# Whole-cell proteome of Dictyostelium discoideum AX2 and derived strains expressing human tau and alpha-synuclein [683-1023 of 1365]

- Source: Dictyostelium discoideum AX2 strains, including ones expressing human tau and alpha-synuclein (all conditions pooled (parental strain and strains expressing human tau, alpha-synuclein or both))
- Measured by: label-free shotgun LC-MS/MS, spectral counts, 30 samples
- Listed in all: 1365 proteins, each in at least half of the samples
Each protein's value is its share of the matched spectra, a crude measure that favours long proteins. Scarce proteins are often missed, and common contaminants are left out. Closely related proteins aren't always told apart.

| gene | name | amount (ppm) | found in |
| --- | --- | --- | --- |
| timm50 | Mitochondrial import inner membrane translocase subunit tim50 | 340 | 30/30 |
| psmB6 | Proteasome subunit beta type-6 | 340 | 30/30 |
| DDB0184511 | Calponin-homology (CH) domain-containing protein | 340 | 29/30 |
| DDB_G0268360 | Uncharacterized protein | 340 | 30/30 |
| mlkA | Myosin light chain kinase A | 340 | 30/30 |
| cct3 | T-complex protein 1 subunit gamma | 340 | 30/30 |
| DDB_G0282853 | Translationally-controlled tumor protein homolog 1 | 340 | 26/30 |
| DDB0187470 | Transmembrane protein | 340 | 30/30 |
| DDB0188339 | Amine oxidase domain-containing protein | 340 | 30/30 |
| ach1 | Acetyl-CoA hydrolase | 340 | 30/30 |
| eif3K | Eukaryotic translation initiation factor 3 subunit K | 340 | 30/30 |
| DDB0191769 | Reticulon-like protein | 340 | 30/30 |
| DDB0188033 | Transmembrane protein | 340 | 25/30 |
| cmbl | Carboxymethylenebutenolidase homolog | 330 | 30/30 |
| DDB0188011 | Short-chain dehydrogenase/reductase family protein | 330 | 23/30 |
| psmB2 | Proteasome subunit beta type-2 | 330 | 29/30 |
| cct8 | T-complex protein 1 subunit theta | 330 | 28/30 |
| DDB0189134 | Uncharacterized protein | 330 | 28/30 |
| ptsA | 6-pyruvoyl tetrahydrobiopterin synthase | 330 | 30/30 |
| DDB0217812 | MORN repeat protein | 330 | 30/30 |
| arpA | Centractin | 330 | 30/30 |
| DDB0202604 | Uncharacterized protein | 320 | 30/30 |
| DDB0188980 | RabGAP/TBC domain-containing protein | 320 | 30/30 |
| DDB_G0289679 | Uncharacterized protein | 320 | 28/30 |
| gcdh | Glutaryl-CoA dehydrogenase, mitochondrial | 320 | 30/30 |
| patA | Calcium-transporting ATPase PAT1 | 320 | 29/30 |
| bkdA | 2-oxoisovalerate dehydrogenase subunit alpha, mitochondrial | 320 | 28/30 |
| cyp51 | Probable lanosterol 14-alpha demethylase | 320 | 27/30 |
| tupA | General transcriptional corepressor tupA | 320 | 30/30 |
| DDB_G0289141 | Poly [ADP-ribose] polymerase | 320 | 29/30 |
| gpaD | Guanine nucleotide-binding protein alpha-4 subunit | 320 | 29/30 |
| gmppB | Mannose-1-phosphate guanylyltransferase catalytic subunit beta | 320 | 30/30 |
| psmA3 | Proteasome subunit alpha type-3 | 320 | 30/30 |
| pctA | Ethanolamine-phosphate cytidylyltransferase | 320 | 30/30 |
| myoI | Myosin-I heavy chain | 320 | 26/30 |
| rbrA | Probable E3 ubiquitin-protein ligase rbrA | 320 | 29/30 |
| DDB_G0268646 | Uncharacterized protein | 320 | 30/30 |
| DDB0184238 | Hydroxysteroid dehydrogenase-like protein 2 | 320 | 30/30 |
| drg1 | Developmentally-regulated GTP-binding protein 1 homolog | 320 | 30/30 |
| DDB0168996 | FAD/NAD(P)-binding domain-containing protein | 320 | 30/30 |
| DDB0183846 | Redoxin domain-containing protein | 320 | 30/30 |
| phbA | Prohibitin-1, mitochondrial | 310 | 30/30 |
| DDB_G0273559 | UPF0505 protein | 310 | 30/30 |
| dhps | Probable deoxyhypusine synthase | 310 | 30/30 |
| rpe | Ribulose-phosphate 3-epimerase | 310 | 30/30 |
| DDB_G0290721 | Aminotransferase class-III | 310 | 30/30 |
| cyb5r1 | NADH-cytochrome b5 reductase 1 | 310 | 30/30 |
| DDB0167453 | Uncharacterized protein | 310 | 30/30 |
| hspG7 | Small heat shock protein hspG7 | 310 | 29/30 |
| DDB_G0291816 | Sulfurtransferase | 310 | 30/30 |
| lrrA | Leucine-rich repeat protein lrrA | 310 | 30/30 |
| DDB_G0279527 | Uncharacterized protein DDB_G0279527 | 310 | 29/30 |
| bip1-1 | Luminal-binding protein 1 | 310 | 19/30 |
| tnpo | Transportin | 310 | 29/30 |
| eif3I | Eukaryotic translation initiation factor 3 subunit I | 310 | 29/30 |
| empC | Emp24/gp25L/p24 family protein | 310 | 30/30 |
| DDB0185816 | Citrate lyase subunit beta-like protein | 310 | 30/30 |
| DDB0187827 | Interferon-related developmental regulator N-terminal domain-containing protein | 300 | 30/30 |
| eif3L | Eukaryotic translation initiation factor 3 subunit L | 300 | 30/30 |
| shmt2 | Serine hydroxymethyltransferase 2 | 300 | 30/30 |
| nedd8 | Ubiquitin-like protein NEDD8 | 300 | 30/30 |
| DDB0188947 | UBC core domain-containing protein | 300 | 30/30 |
| DDB0205629 | Actin binding protein | 300 | 30/30 |
| DDB0218292 | Renin receptor N-terminal domain-containing protein | 300 | 27/30 |
| phesA | Phenylalanine--tRNA ligase alpha subunit | 300 | 29/30 |
| DDB0186034 | Ras-related GTP-binding protein | 300 | 30/30 |
| erf3 | Eukaryotic peptide chain release factor GTP-binding subunit | 300 | 29/30 |
| cypB | Peptidyl-prolyl cis-trans isomerase B | 300 | 30/30 |
| H2Bv3 | Histone H2B.v3 | 300 | 30/30 |
| ino1 | Inositol-3-phosphate synthase | 300 | 30/30 |
| qprt | Nicotinate-nucleotide pyrophosphorylase [carboxylating] | 300 | 30/30 |
| pksB | PksB | 300 | 30/30 |
| DDB0185918 | Protein phosphatase 2C-related protein | 290 | 29/30 |
| DDB0205662 | Uncharacterized protein | 290 | 30/30 |
| adrm1-1 | Proteasomal ubiquitin receptor ADRM1 homolog | 290 | 30/30 |
| DDB0192224 | tRNA-binding domain-containing protein | 290 | 29/30 |
| tdo | Tryptophan 2,3-dioxygenase | 290 | 29/30 |
| alad | Delta-aminolevulinic acid dehydratase | 290 | 30/30 |
| hacl1 | 2-hydroxyacyl-CoA lyase 1 | 290 | 30/30 |
| DDB0185652 | Short-chain dehydrogenase/reductase family protein | 290 | 30/30 |
| erh | Enhancer of rudimentary homolog | 290 | 28/30 |
| aoxA | Alternative oxidase | 290 | 30/30 |
| DDB0190990 | Acyl-CoA dehydrogenase family member 11 | 290 | 30/30 |
| DDB0205220 | Uncharacterized protein | 280 | 29/30 |
| DDB_G0269630 | TatD-related DNAse | 280 | 24/30 |
| adkB | Probable adenylate kinase B | 280 | 29/30 |
| malA | NADP-dependent malic enzyme | 280 | 29/30 |
| vps29 | Vacuolar protein sorting-associated protein 29 | 280 | 30/30 |
| DDB0169101 | Ubiquitin-like domain-containing protein | 280 | 30/30 |
| DDB0191760 | WD40 repeat-containing protein | 280 | 29/30 |
| DDB0167193 | Adenylate cyclase-associated CAP C-terminal domain-containing protein | 280 | 28/30 |
| prtB | cAMP-regulated M3R protein | 280 | 22/30 |
| rab1D | Ras-related protein Rab-1D | 280 | 30/30 |
| ucr | Cytochrome b-c1 complex subunit Rieske, mitochondrial | 280 | 29/30 |
| DDB0169005 | Carboxylic ester hydrolase | 270 | 27/30 |
| nploc4 | Nuclear protein localization protein 4 homolog | 270 | 30/30 |
| psmC3 | 26S proteasome regulatory subunit 6A homolog | 270 | 30/30 |
| grxB | Glutaredoxin-like protein | 270 | 27/30 |
| fpaA/fpaB-1 | SCF ubiquitin ligase complex protein SKP1a | 270 | 23/30 |
| limC | LIM domain-containing protein C | 270 | 30/30 |
| DDB0168584 | L-type lectin-like domain-containing protein | 270 | 30/30 |
| ap2a1-1 | AP-2 complex subunit alpha-2 | 270 | 28/30 |
| DDB_G0283253 | Uncharacterized protein | 270 | 30/30 |
| DDB_G0293566 | Probable GH family 25 lysozyme 5 | 270 | 30/30 |
| DDB_G0274833 | Ragulator complex protein LAMTOR3 homolog | 270 | 30/30 |
| DDB_G0293770 | ubiquitinyl hydrolase 1 | 270 | 30/30 |
| rps17 | Small ribosomal subunit protein eS17 | 270 | 29/30 |
| DDB0189206 | Phospholipase A-2-activating protein | 260 | 30/30 |
| tcp1 | T-complex protein 1 subunit alpha | 260 | 27/30 |
| DDB_G0275025 | Putative protein disulfide-isomerase DDB_G0275025 | 260 | 30/30 |
| stt3 | Dolichyl-diphosphooligosaccharide--protein glycosyltransferase subunit STT3 | 260 | 25/30 |
| psmB7 | Proteasome subunit beta type-7 | 260 | 30/30 |
| DDB0186709 | BAR domain-containing protein | 260 | 30/30 |
| gmd | GDP-mannose 4,6 dehydratase | 260 | 30/30 |
| ddiA | Ribonuclease DdI | 260 | 30/30 |
| udpB | Uridine phosphorylase | 260 | 27/30 |
| mdhA | Probable malate dehydrogenase 1 | 260 | 29/30 |
| DDB0216913 | SH3 domain-containing protein | 260 | 27/30 |
| csn6 | COP9 signalosome complex subunit 6 | 260 | 30/30 |
| DDB_G0280569 | Probable cytochrome b-c1 complex subunit 8 | 260 | 30/30 |
| DDB0203550 | Uncharacterized protein | 260 | 21/30 |
| DDB_G0276291 | Transmembrane protein | 260 | 24/30 |
| DDB0185614 | peptidylprolyl isomerase | 260 | 30/30 |
| sac1 | Phosphatidylinositol-3-phosphatase SAC1 | 250 | 30/30 |
| lmnB | Lamin-like protein | 250 | 30/30 |
| gluA | Lysosomal beta glucosidase | 250 | 25/30 |
| atp5f1e | ATP synthase F(1) complex subunit epsilon, mitochondrial | 250 | 29/30 |
| DDB0189485 | Iron-binding zinc finger CDGSH type domain-containing protein | 250 | 30/30 |
| darA | Darlin | 250 | 29/30 |
| DDB_G0274805 | SH3 domain-containing protein | 250 | 28/30 |
| cypD | Peptidyl-prolyl cis-trans isomerase D, mitochondrial | 250 | 30/30 |
| ndufa8 | NADH dehydrogenase [ubiquinone] 1 alpha subcomplex subunit 8 | 250 | 30/30 |
| DDB0203675 | Nudix hydrolase domain-containing protein | 250 | 29/30 |
| atp6v1g | V-type proton ATPase subunit G | 250 | 29/30 |
| vatF | V-type proton ATPase subunit F | 250 | 28/30 |
| DDB0217938 | DUF4460 domain-containing protein | 250 | 30/30 |
| ube2v | Probable ubiquitin-conjugating enzyme E2 variant | 250 | 30/30 |
| gpaG | Guanine nucleotide-binding protein alpha-7 subunit | 250 | 30/30 |
| DDB0206398 | Methionine adenosyltransferase regulatory beta subunit | 250 | 28/30 |
| rab1A | Ras-related protein Rab-1A | 250 | 27/30 |
| cprE | Cysteine proteinase 5 | 250 | 27/30 |
| DDB0219276 | Uncharacterized protein | 240 | 30/30 |
| cinB | Vegetative-specific protein H5 | 240 | 27/30 |
| guaD | Guanine deaminase | 240 | 29/30 |
| cpnA | Copine-A | 240 | 25/30 |
| alrB | Aldose reductase B | 240 | 30/30 |
| ger | GDP-L-fucose synthase | 240 | 29/30 |
| DDB0185484 | cathepsin X | 240 | 30/30 |
| DDB_G0276789 | Uncharacterized protein | 240 | 30/30 |
| cxfA | Cytochrome c oxidase polypeptide 6, mitochondrial | 240 | 30/30 |
| DDB_G0284631 | SnoaL-like domain-containing protein | 240 | 21/30 |
| hspC | 32 kDa heat shock protein | 230 | 30/30 |
| shkA | Dual specificity protein kinase shkA | 230 | 28/30 |
| purN | Phosphoribosylglycinamide formyltransferase | 230 | 30/30 |
| ssr1 | Translocon-associated protein subunit alpha | 230 | 29/30 |
| DDB0169270 | Acyl-coenzyme A oxidase | 230 | 27/30 |
| fahd1 | Oxaloacetate decarboxylase, mitochondrial | 230 | 30/30 |
| DDB_G0284629 | SnoaL-like domain-containing protein | 230 | 30/30 |
| DDB_G0281913 | TROVE domain-containing protein | 230 | 29/30 |
| ubpA | Ubiquitin carboxyl-terminal hydrolase A | 230 | 30/30 |
| ppkA | Polyphosphate kinase | 230 | 24/30 |
| ppr1 | Protein phosphatase 4 regulatory subunit 1 | 230 | 30/30 |
| caf17 | Iron-sulfur cluster assembly factor IBA57 homolog, mitochondrial | 230 | 26/30 |
| DDB_G0289609 | CBS domain-containing protein DDB_G0289609 | 230 | 30/30 |
| csn5 | COP9 signalosome complex subunit 5 | 230 | 29/30 |
| rpl35a | Large ribosomal subunit protein eL33 | 230 | 30/30 |
| DDB0169455 | ZZ-type zinc finger-containing protein | 230 | 28/30 |
| asns | Probable asparagine synthetase [glutamine-hydrolyzing] | 230 | 27/30 |
| gapA | Ras GTPase-activating-like protein gapA | 230 | 29/30 |
| DDB0167855 | Uncharacterized protein | 220 | 29/30 |
| DDB0231476 | Aldehyde dehydrogenase | 220 | 30/30 |
| arsA | ATPase ASNA1 homolog | 220 | 28/30 |
| racB | Rho-related protein racB | 220 | 27/30 |
| DDB_G0292892 | Stress-response A/B barrel domain-containing protein | 220 | 29/30 |
| DDB_G0285709 | Heat shock 70-related protein 5 | 220 | 29/30 |
| copd | Coatomer subunit delta | 220 | 30/30 |
| cinD-1 | Vegetative-specific protein H7 | 220 | 25/30 |
| hemC | Porphobilinogen deaminase | 220 | 29/30 |
| lmpB | Lysosome membrane protein 2-B | 220 | 26/30 |
| DDB0202949 | Uncharacterized protein | 220 | 23/30 |
| nif3 | NIF3-like protein 1 | 220 | 29/30 |
| DDB_G0271866 | 3-hydroxybutyryl-CoA dehydratase-like protein, mitochondrial | 220 | 30/30 |
| gsta1 | Putative glutathione S-transferase alpha-1 | 220 | 28/30 |
| DDB0229927 | Alpha adducin | 220 | 29/30 |
| gnpda1 | Glucosamine-6-phosphate deaminase | 210 | 30/30 |
| csn7 | COP9 signalosome complex subunit 7 | 210 | 30/30 |
| DDB0187651 | Chaperonin Cpn10 family protein | 210 | 29/30 |
| metap2 | Methionine aminopeptidase 2 | 210 | 30/30 |
| DDB_G0270194 | UPF0587 protein | 210 | 30/30 |
| DDB0215258 | Uncharacterized protein | 210 | 30/30 |
| atp4 | ATPase subunit 4 | 210 | 30/30 |
| gfm1 | Elongation factor G, mitochondrial | 210 | 27/30 |
| H3a | Histone H3.3 type a | 210 | 30/30 |
| DDB0187993 | Peptidase C1A papain C-terminal domain-containing protein | 210 | 30/30 |
| DDB0201900 | Uncharacterized protein | 210 | 30/30 |
| ccbl | Kynurenine--oxoglutarate transaminase | 210 | 27/30 |
| etfb | Electron transfer flavoprotein subunit beta | 210 | 30/30 |
| cct5 | T-complex protein 1 subunit epsilon | 210 | 28/30 |
| phr2aB | Serine/threonine-protein phosphatase 2A regulatory subunit phr2AB | 210 | 30/30 |
| myoD | Myosin ID heavy chain | 200 | 29/30 |
| DDB_G0274781 | Recoverin family protein DDB_G0274781 | 200 | 28/30 |
| rab6 | Ras-related protein Rab-6 | 200 | 24/30 |
| rps25 | Small ribosomal subunit protein eS25 | 200 | 28/30 |
| DDB0203978 | Methyltransferase domain-containing protein | 200 | 28/30 |
| pgl | Probable 6-phosphogluconolactonase | 200 | 25/30 |
| mapbpip | Roadblock/LAMTOR2 domain-containing protein | 200 | 30/30 |
| DDB0191047 | Sucraseferredoxin-like family protein | 200 | 28/30 |
| hspe1 | 10 kDa heat shock protein, mitochondrial | 200 | 30/30 |
| gcvH1 | Probable glycine cleavage system H protein 1, mitochondrial | 200 | 30/30 |
| impa1 | Inositol monophosphatase | 200 | 30/30 |
| DDB0190094 | Uncharacterized protein | 200 | 29/30 |
| DDB0191770 | S5 DRBM domain-containing protein | 200 | 27/30 |
| DDB0216722 | Acyl-coenzyme A oxidase | 200 | 29/30 |
| masA | Malate synthase | 200 | 29/30 |
| ndufv2 | NADH dehydrogenase [ubiquinone] flavoprotein 2, mitochondrial | 200 | 27/30 |
| atp8 | ATPase subunit 8 | 200 | 30/30 |
| maspS | Aspartate--tRNA ligase, mitochondrial | 200 | 24/30 |
| DDB0187779 | Uncharacterized protein | 190 | 28/30 |
| tyrS | Tyrosine-tRNA ligase | 190 | 30/30 |
| DDB0186310 | SH3 domain-containing protein | 190 | 29/30 |
| ctsB | Cathepsin B | 190 | 30/30 |
| DDB0189631 | ABM domain-containing protein | 190 | 25/30 |
| trpS | Tryptophan--tRNA ligase, cytoplasmic | 190 | 30/30 |
| DDB0191728 | NACHT domain-containing protein | 190 | 29/30 |
| cda | Probable cytidine deaminase | 190 | 28/30 |
| phg1a | Putative phagocytic receptor 1a | 190 | 30/30 |
| ndufs4 | NADH dehydrogenase [ubiquinone] iron-sulfur protein 4, mitochondrial | 190 | 29/30 |
| DDB0202872 | Isochorismatase-like domain-containing protein | 190 | 27/30 |
| DDB0184177 | Synembryn-A | 190 | 30/30 |
| ppp4c | Serine/threonine-protein phosphatase 4 catalytic subunit | 190 | 30/30 |
| DDB0186269 | Thioredoxin | 190 | 29/30 |
| rps14 | Small ribosomal subunit protein uS11 | 190 | 30/30 |
| uqcrh | Probable cytochrome b-c1 complex subunit 6 | 190 | 30/30 |
| rpl37A | Large ribosomal subunit protein eL43 | 190 | 30/30 |
| casK | Casein kinase II subunit alpha | 190 | 28/30 |
| DDB_G0269086 | Uncharacterized abhydrolase domain-containing protein DDB_G0269086 | 190 | 30/30 |
| H1 | Histone H1 | 180 | 30/30 |
| gpgA | Guanine nucleotide-binding protein subunit gamma | 180 | 30/30 |
| ufd1 | Ubiquitin fusion degradation protein 1 homolog | 180 | 28/30 |
| tspA | Probable tetraspanin tspA | 180 | 28/30 |
| DDB0188248 | Fatty acyl-CoA reductase | 180 | 29/30 |
| DDB_G0281067 | Uncharacterized transmembrane protein DDB_G0281067 | 180 | 24/30 |
| DDB0188832 | Large ribosomal subunit protein mL46 | 180 | 30/30 |
| DDB_G0274181 | Probable GH family 25 lysozyme 2 | 180 | 30/30 |
| csbC | Contact site B protein C | 180 | 28/30 |
| vps45 | Vacuolar protein sorting-associated protein 45 | 180 | 28/30 |
| copa | Coatomer subunit alpha | 180 | 28/30 |
| fbp | Fructose-1,6-bisphosphatase | 180 | 27/30 |
| DDB0188059 | Uncharacterized protein | 180 | 28/30 |
| ivdA | Isovaleryl-CoA dehydrogenase, mitochondrial | 180 | 26/30 |
| pho2B | Protein phosphatase 2A catalytic subunit B | 180 | 29/30 |
| 3B | Prespore-specific protein 3B | 180 | 23/30 |
| rasB | Ras-like protein rasB | 180 | 28/30 |
| H2AX | Histone H2AX | 180 | 30/30 |
| DDB_G0272012 | Putative fatty acid elongase DDB_G0272012 | 170 | 27/30 |
| tom40 | Translocase of outer mitochondrial membrane | 170 | 26/30 |
| DDB0186919 | Zinc-containing alcohol dehydrogenase | 170 | 28/30 |
| DDB0185734 | Tyrosine specific protein phosphatases domain-containing protein | 170 | 24/30 |
| mcfO | Calcium-binding mitochondrial carrier protein | 170 | 26/30 |
| sdhC | Succinate dehydrogenase cytochrome b560 subunit, mitochondrial | 170 | 28/30 |
| DDB0204655 | Lupus La protein | 170 | 28/30 |
| rpl28 | Large ribosomal subunit protein eL28 | 170 | 26/30 |
| DDB0204678 | 2'-5' RNA ligase family protein | 170 | 22/30 |
| rasC | Ras-like protein rasC | 170 | 30/30 |
| rpl32 | Large ribosomal subunit protein eL32 | 170 | 29/30 |
| DDB0215290 | GST N-terminal domain-containing protein | 170 | 29/30 |
| ctu2 | Cytoplasmic tRNA 2-thiolation protein 2 | 170 | 26/30 |
| sprA | Sepiapterin reductase | 170 | 28/30 |
| cope | Coatomer subunit epsilon | 170 | 26/30 |
| cpvl | Probable serine carboxypeptidase CPVL | 170 | 29/30 |
| atg3 | Autophagy-related protein 3 | 170 | 27/30 |
| eif4g | Eukaryotic translation initiation factor 4 gamma | 170 | 30/30 |
| DDB0204043 | 5'3'-exonuclease N- and I-domain-containing protein | 170 | 29/30 |
| ddx1 | Probable ATP-dependent RNA helicase ddx1 | 170 | 25/30 |
| ncbp1 | Nuclear cap-binding protein subunit 1 | 170 | 29/30 |
| rvb2 | RuvB-like helicase 2 | 170 | 27/30 |
| DDB0188436 | Uncharacterized protein | 160 | 30/30 |
| gpsn2 | Very-long-chain enoyl-CoA reductase | 160 | 29/30 |
| orfSGP | Monalysin Pore-forming domain-containing protein | 160 | 21/30 |
| DDB0231372 | NAD(P)+ transhydrogenase (AB-specific) | 160 | 23/30 |
| DDB0229917 | AAA ATPase domain-containing protein | 160 | 27/30 |
| panC | Pantoate--beta-alanine ligase | 160 | 29/30 |
| glnA2 | Type-1 glutamine synthetase 2 | 160 | 28/30 |
| DDB0190536 | Ribosomal protein S18 | 160 | 30/30 |
| DDB0190189 | Uncharacterized protein | 160 | 29/30 |
| abcG10 | ABC transporter G family member 10 | 160 | 27/30 |
| prp19 | Pre-mRNA-processing factor 19 | 160 | 29/30 |
| eif1a | Eukaryotic translation initiation factor 1A | 160 | 28/30 |
| DDB0216797 | Nudix hydrolase domain-containing protein | 160 | 26/30 |
| dct | Dynacortin | 160 | 30/30 |
| DDB0188012 | ATP-dependent protease ATPase subunit HslU | 160 | 26/30 |
| DDB0168980 | Saposin B-type domain-containing protein | 160 | 29/30 |
| DDB0230137 | Methylenetetrahydrofolate reductase | 160 | 29/30 |
| DDB0220663 | C2H2 type Zn-finger-containing protein | 160 | 30/30 |
| DDB0188677 | Methyltransferase type 11 domain-containing protein | 160 | 26/30 |
| cdk1 | Cyclin-dependent kinase 1 | 160 | 24/30 |
| DDB0201821 | Uncharacterized protein | 160 | 29/30 |
| rab5A | Ras-related protein Rab-5A | 160 | 28/30 |
| rpl31 | Large ribosomal subunit protein eL31 | 150 | 28/30 |
| DDB_G0275545 | GCK domain-containing protein | 150 | 28/30 |
| DDB_G0279747 | L,D-TPase catalytic domain-containing protein | 150 | 29/30 |
| etfdh | Electron transfer flavoprotein-ubiquinone oxidoreductase, mitochondrial | 150 | 27/30 |
| rpl26 | Large ribosomal subunit protein uL24 | 150 | 28/30 |
| hatB | Hisactophilin-2 | 150 | 30/30 |
| DDB0190067 | Uncharacterized protein | 150 | 24/30 |
| DDB_G0279209 | Single-stranded DNA binding protein Ssb-like OB fold domain-containing protein | 150 | 30/30 |
| ssrp1 | FACT complex subunit SSRP1 | 150 | 28/30 |
| forH | Formin-H | 150 | 25/30 |
| DDB_G0284693 | Probable cytochrome c oxidase subunit 6B | 150 | 30/30 |
| myoC | Myosin IC heavy chain | 150 | 26/30 |
| DDB0202577 | RRM domain-containing protein | 150 | 27/30 |
| erkB | Extracellular signal-regulated kinase 2 | 150 | 25/30 |
| comG | Aldehyde dehydrogenase family 3 comG | 150 | 29/30 |
| DDB_G0295669 | Isochorismatase hydrolase | 150 | 26/30 |
| DDB0204618 | Small ribosomal subunit protein mS29 | 150 | 30/30 |
| rps28 | Small ribosomal subunit protein eS28 | 150 | 23/30 |
| dpm1 | Dolichol-phosphate mannosyltransferase subunit 1 | 150 | 25/30 |
| DDB_G0287543 | Endoplasmic reticulum transmembrane protein YET-like | 150 | 23/30 |
| pfdn5 | Probable prefoldin subunit 5 | 150 | 24/30 |
| timm9 | Mitochondrial import inner membrane translocase subunit Tim9 | 150 | 30/30 |
| rab18 | Ras-related protein Rab-18 | 150 | 30/30 |
| timm10 | Mitochondrial import inner membrane translocase subunit Tim10 | 140 | 30/30 |
| spt16 | FACT complex subunit SPT16 | 140 | 26/30 |
| rpl23 | Large ribosomal subunit protein uL14 | 140 | 26/30 |
| ragA | Ras-related GTP-binding protein A | 140 | 30/30 |
| DDB0183875 | Methyltransferase type 11 domain-containing protein | 140 | 28/30 |
| xpo2 | Exportin-2 | 140 | 29/30 |
| polr2e | DNA-directed RNA polymerases I, II, and III subunit rpabc1 | 140 | 23/30 |
| DDB_G0275831 | Uncharacterized protein | 140 | 30/30 |
| DDB_G0283925 | NADAR domain-containing protein | 140 | 26/30 |
| DDB_G0272476 | Ribosomal protein/NADH dehydrogenase domain-containing protein | 140 | 26/30 |
| rab21 | Ras-related protein Rab-21 | 140 | 27/30 |
| DDB_G0283871 | Uncharacterized protein DDB_G0283871 | 140 | 25/30 |
| DDB0190786 | Mitochondrial cardiolipin hydrolase | 140 | 28/30 |
| DDB0188365 | HTH La-type RNA-binding domain-containing protein | 140 | 26/30 |
| DDB_G0292410 | Zinc finger CCCH domain-containing protein 15 homolog | 140 | 24/30 |
| DDB0203193 | Carbonic anhydrase | 140 | 27/30 |
| empB | Transmembrane emp24 domain-containing protein B | 140 | 27/30 |
| ddx18 | Probable ATP-dependent RNA helicase ddx18 | 140 | 30/30 |
| rpl35 | Large ribosomal subunit protein uL29 | 140 | 25/30 |
| tor | Serine/threonine-protein kinase tor | 130 | 27/30 |